**rhlB ATP-dependent RNA helicase RhlB in Yersinia pestis**

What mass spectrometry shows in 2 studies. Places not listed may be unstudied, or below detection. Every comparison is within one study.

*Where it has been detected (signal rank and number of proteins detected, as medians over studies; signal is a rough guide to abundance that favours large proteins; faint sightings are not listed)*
* cultured cells — rank 850 of 1600 (1 study)

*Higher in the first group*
* hdfR deletion vs wild type, grown at 21 °C — Yersinia pestis KIM10+ grown in LB broth at 21 °C to mid-exponential phase — 1.5× (n=5)
* hdfR deletion vs wild type, grown at 37 °C — Yersinia pestis KIM10+ grown in LB broth at 37 °C to mid-exponential phase — 2.7× (n=5)